**MCM3 DNA replication licensing factor MCM3 in Saccharomyces cerevisiae**

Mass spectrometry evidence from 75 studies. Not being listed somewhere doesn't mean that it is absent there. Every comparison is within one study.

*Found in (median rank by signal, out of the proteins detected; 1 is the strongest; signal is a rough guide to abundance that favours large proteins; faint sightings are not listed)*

* cultured cells — no. 1100 of 3400 (62 studies, middle half 730 to 1600)
* meiotic cells — no. 1100 of 2600 (1 study)
* colonies — no. 1500 of 2500 (1 study)

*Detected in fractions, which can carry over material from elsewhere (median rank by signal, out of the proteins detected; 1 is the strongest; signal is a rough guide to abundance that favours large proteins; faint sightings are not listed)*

* cultured cells, chromatin — no. 220 of 4300 (2 studies, 160 to 280)
* cultured cells, nucleus — no. 400 of 3400 (1 study)
* cultured cells, 78,000 g pellet — no. 460 of 2800 (1 study)
* cultured cells, ribosomes — no. 380 of 1900 (1 study)
* cultured cells, cytosol — no. 500 of 2600 (1 study)
* cultured cells, insoluble fraction — no. 570 of 3000 (2 studies, 460 to 670)
* cultured cells, 24,000 g pellet — no. 620 of 3400 (1 study)
* cultured cells, 1,000 g pellet — no. 680 of 3900 (1 study)
* cultured cells, soluble fraction — no. 580 of 2700 (2 studies, 510 to 640)
* cultured cells, 12,000 g pellet — no. 730 of 3600 (1 study)
* cultured cells, 3,000 g pellet — no. 780 of 3900 (1 study)
* cultured cells, 6,000 g pellet — no. 840 of 4000 (1 study)

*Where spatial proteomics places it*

* nucleus — yeast cells

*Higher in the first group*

* 42 °C for 30 min vs 25 °C, control strain [Saccharomyces cerevisiae anchor-away strain cells]: 2.6× (n=3)
* 42 °C for 30 min vs 25 °C, Hsf1-depleted Msn2/4-deleted cells [Saccharomyces cerevisiae anchor-away strain cells]: 3.6× (n=3)
* 2 h recovery vs YPE growth, wild type [Saccharomyces cerevisiae cells]: 1.6× (n=3)
* spe1 deletion vs wild type, both under 6 h nitrogen starvation [Saccharomyces cerevisiae BY4741 yeast cells]: 1.7× (n=4)

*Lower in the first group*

* tunicamycin (4 h) vs untreated [wild-type Saccharomyces cerevisiae cells grown in SCD medium]: 1.9× (n=4)
* 46 °C for 10 min vs 25 °C [soluble fraction of Saccharomyces cerevisiae cultures]: 2.8× (n=3)
* 46 °C for 30 min vs 25 °C [soluble fraction of Saccharomyces cerevisiae cultures]: 8.4× (n=3)
* replicatively aged vs young cells, both in normal 2% dextrose [whole-cell extracts of Saccharomyces cerevisiae cells sorted by replicative age]: 8.1× (n=3)
* Zeocin vs untreated, in wild-type cells [chromatin fraction of alpha-factor G1-arrested Saccharomyces cerevisiae cells]: 2.1× (n=3)
* 2 ug/ml tunicamycin (3 h) vs untreated [whole-cell homogenate of Saccharomyces cerevisiae (strain SSY122) cells grown in SCD medium]: 1.6× (n=3)
* ethanol vs glucose as carbon source, wild type [Saccharomyces cerevisiae cells]: 3.4× (n=4)

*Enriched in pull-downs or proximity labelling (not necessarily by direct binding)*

* GFP-Sgt1 pull-down vs GFP alone, at 30 °C [anti-GFP pull-downs from Saccharomyces cerevisiae cells expressing GFP or GFP-Sgt1]: 2.4× (n=4)
* GFP-Sgt1 pull-down vs GFP alone, after heat shock at 42 °C for 30 min [anti-GFP pull-downs from Saccharomyces cerevisiae cells expressing GFP or GFP-Sgt1]: 2.2× (n=4)
* GFP-Psf2 pull-down vs untagged control, S phase [anti-GFP pull-downs from Saccharomyces cerevisiae cells]: 15000× (n=3)
* GFP-Psf2 pull-down vs untagged control, hydroxyurea-arrested S phase [anti-GFP pull-downs from Saccharomyces cerevisiae cells]: 25000× (n=3)
* ARS305 origin chromatin purification vs control strain purification [LexA affinity purifications of chromatin from G1-arrested Saccharomyces cerevisiae cells]: 2× (n=3)
* Mcm4-GFP pull-down vs untagged control, both untreated [GFP-trap pull-downs from Saccharomyces cerevisiae W303 cells]: 36× (n=4)
* Mcm4-GFP pull-down vs untagged control, both with MMS [GFP-trap pull-downs from Saccharomyces cerevisiae W303 cells]: 20× (n=3)

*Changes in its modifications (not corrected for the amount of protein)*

* S777 phosphorylation (P24279): PKA inhibitor vs untreated, in exponential growth [Saccharomyces cerevisiae cells grown in SD medium]: 5× lower (n=3)
* S777 phosphorylation (P24279): 8 days of starvation vs exponential growth, both untreated [Saccharomyces cerevisiae cells grown in SD medium]: 22× lower (n=3)
* S777 phosphorylation (P24279): starvation vs exponential growth [Saccharomyces cerevisiae BY4741 cells]: 67× lower (n=2)
* S779 phosphorylation (P24279): 8 days of starvation vs exponential growth, both untreated [Saccharomyces cerevisiae cells grown in SD medium]: 7.1× lower (n=3)
* S781 phosphorylation (P24279): rapamycin for 1 h vs untreated, in npr1 deletion cells [Saccharomyces cerevisiae cells grown in synthetic dextrose complete medium]: 1.6× lower (n=3)
* S781 phosphorylation (P24279): starvation vs exponential growth [Saccharomyces cerevisiae BY4741 cells]: 160× lower (n=2)
* S781 and/or S785 phosphorylation (P24279): PKA inhibitor vs untreated, in exponential growth [Saccharomyces cerevisiae cells grown in SD medium]: 3.5× lower (n=3)
* S785 phosphorylation (P24279): nitrogen starvation vs exponential growth, wild type [Saccharomyces cerevisiae wild-type cells grown in synthetic dextrose complete medium]: 2× lower (n=6)
* S800 phosphorylation (P24279): nitrogen starvation vs exponential growth, wild type [Saccharomyces cerevisiae wild-type cells grown in synthetic dextrose complete medium]: 2.3× lower (n=6)
* S801 phosphorylation (P24279): rapamycin for 1 h vs untreated, in npr1 deletion cells [Saccharomyces cerevisiae cells grown in synthetic dextrose complete medium]: 1.6× lower (n=3)
* S801 phosphorylation (P24279): nitrogen starvation vs exponential growth, wild type [Saccharomyces cerevisiae wild-type cells grown in synthetic dextrose complete medium]: 2.4× lower (n=6)
* S824 phosphorylation (P24279): starvation vs exponential growth [Saccharomyces cerevisiae BY4741 cells]: 9.5× lower (n=2)
* T227 phosphorylation (P24279): rapamycin for 1 h vs untreated, in npr1 deletion cells [Saccharomyces cerevisiae cells grown in synthetic dextrose complete medium]: 1.8× higher (n=3)
* T786 phosphorylation (P24279): rapamycin for 1 h vs untreated, in npr1 deletion cells [Saccharomyces cerevisiae cells grown in synthetic dextrose complete medium]: 1.6× lower (n=3)
* T786 phosphorylation (P24279): nitrogen starvation vs exponential growth, wild type [Saccharomyces cerevisiae wild-type cells grown in synthetic dextrose complete medium]: 2.1× lower (n=6)
* T786 phosphorylation (P24279): starvation vs exponential growth [Saccharomyces cerevisiae BY4741 cells]: 86× lower (n=2)
* T791 phosphorylation (P24279): rapamycin for 1 h vs untreated, in npr1 deletion cells [Saccharomyces cerevisiae cells grown in synthetic dextrose complete medium]: 2.8× lower (n=3)
* T791 phosphorylation (P24279): nitrogen starvation vs exponential growth, wild type [Saccharomyces cerevisiae wild-type cells grown in synthetic dextrose complete medium]: 1.8× lower (n=6)
* T798 phosphorylation (P24279): rapamycin for 1 h vs untreated, in npr1 deletion cells [Saccharomyces cerevisiae cells grown in synthetic dextrose complete medium]: 1.6× lower (n=3)
* T798 phosphorylation (P24279): nitrogen starvation vs exponential growth, wild type [Saccharomyces cerevisiae wild-type cells grown in synthetic dextrose complete medium]: 1.9× lower (n=6)
* Y202 phosphorylation (P24279): nitrogen starvation vs exponential growth, wild type [Saccharomyces cerevisiae wild-type cells grown in synthetic dextrose complete medium]: 3.1× lower (n=6)